**PHB1 – Prohibitin-1, Saccharomyces cerevisiae [P40961]**

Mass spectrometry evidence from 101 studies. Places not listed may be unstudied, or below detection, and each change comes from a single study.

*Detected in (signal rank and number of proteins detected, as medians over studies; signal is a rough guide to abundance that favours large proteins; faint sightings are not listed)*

* meiotic cells; #500 of 2600 (1 study)
* colonies; #550 of 2500 (1 study)
* cultured cells; #630 of 3000 (84 studies, middle half 500 to 800)

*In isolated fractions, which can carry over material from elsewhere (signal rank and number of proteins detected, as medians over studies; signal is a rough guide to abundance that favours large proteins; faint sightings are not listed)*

* cultured cells, mitochondria; #75 of 2600 (7 studies, 60 to 140)
* cultured cells, carbonate-washed membranes; #100 of 2900 (1 study)
* cultured cells, nucleus; #140 of 3300 (1 study)
* cultured cells, vacuolar membrane; #180 of 2600 (1 study)
* cultured cells, 3,000 g pellet; #340 of 3900 (1 study)
* cultured cells, 1,000 g pellet; #350 of 3900 (1 study)
* cultured cells, vacuoles; #290 of 2000 (2 studies, 160 to 420)
* cultured cells, ER membranes, Elo3 immunoisolation; #300 of 2100 (1 study)
* cultured cells, crude membranes; #410 of 3500 (1 study)
* cultured cells, ER membranes, Rtn1 immunoisolation; #370 of 1600 (1 study)
* cultured cells, insoluble fraction; #520 of 3000 (2 studies, 460 to 580)
* cultured cells, ribosomes; #470 of 1900 (1 study)
* cultured cells, 6,000 g pellet; #920 of 4000 (1 study)
* cultured cells, chromatin; #1100 of 4300 (2 studies, 990 to 1100)

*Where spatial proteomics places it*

* mitochondrion; yeast cells

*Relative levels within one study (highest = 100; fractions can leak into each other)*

* fractions of cultured cells: carbonate-washed membranes 100, ER membranes, Rtn1 immunoisolation 74, crude membranes 40, whole 25
* fractions of cultured cells: 3,000 g pellet 100, 1,000 g pellet 83, 6,000 g pellet 24, 12,000 g pellet 1, down to 24,000 g pellet 1

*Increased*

* nitrogen limitation (C/N 50) vs carbon limitation [Saccharomyces cerevisiae chemostat cultures at dilution rate 0.2 per hour]: 1.6-fold (n=2)
* ethanol vs glucose as carbon source, wild type [Saccharomyces cerevisiae cells]: 2-fold (n=4)

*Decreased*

* ups1Δ vs wild type [Saccharomyces cerevisiae cells grown in synthetic complete glucose medium]: 2-fold (n=4)
* 42 °C for 60 min vs 25 °C, Hsf1-depleted Msn2/4-deleted cells [Saccharomyces cerevisiae cells]: 2.1-fold (n=3)
* 37 °C for 60 min vs 25 °C, Hsf1-depleted Msn2/4-deleted cells [Saccharomyces cerevisiae cells]: 1.7-fold (n=3)
* Hsf1 depletion with Msn2/Msn4 deletion vs wild type, at 37 °C for 60 min [Saccharomyces cerevisiae cells]: 1.8-fold (n=3)
* 2 h recovery vs YPE growth, wild type [Saccharomyces cerevisiae cells]: 1.5-fold (n=3)
* nocodazole mitotic arrest (90 min) vs early S-phase (30 min) after release from G1 [W303 Saccharomyces cerevisiae cells synchronized in G1 with alpha factor and released]: 1.4-fold (n=3)
* desiccated and rehydrated soluble fraction vs total lysate [clarified lysate of Saccharomyces cerevisiae BY4742 cells from log-phase culture]: 5.6-fold (n=3)

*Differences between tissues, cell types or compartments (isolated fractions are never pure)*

* pellet vs supernatant fraction, unstressed [high-speed sedimentation fractions of cross-linked lysate of Saccharomyces cerevisiae cells expressing Myc-tagged Tpk3]: 4.8-fold higher (n=3)
* Elo3-isolated ER membranes vs whole cell lysate [Saccharomyces cerevisiae cells expressing Elo3 bait grown in SCD complete medium]: 5.5-fold higher (n=3)
* Rtn1-isolated ER membranes vs whole cell lysate [Saccharomyces cerevisiae cells expressing Rtn1 bait grown in SCD complete medium]: 5.1-fold higher (n=3)